PSMD2 – 26S proteasome non-ATPase regulatory subunit 2 in Felis catus [A0ABI7YNY0]

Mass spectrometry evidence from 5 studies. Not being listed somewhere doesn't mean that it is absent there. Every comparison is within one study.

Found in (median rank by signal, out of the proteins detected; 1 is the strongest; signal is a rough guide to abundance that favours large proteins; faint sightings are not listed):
* renal cortex — no. 440 of 2600 (1 study)
* renal medulla — no. 460 of 2400 (1 study)
* oocytes — no. 740 of 3200 (1 study)
* blood serum — no. 740 of 1600 (1 study)
* brain — no. 750 of 1300 (1 study)
* skeletal muscle — no. 1300 of 2100 (1 study)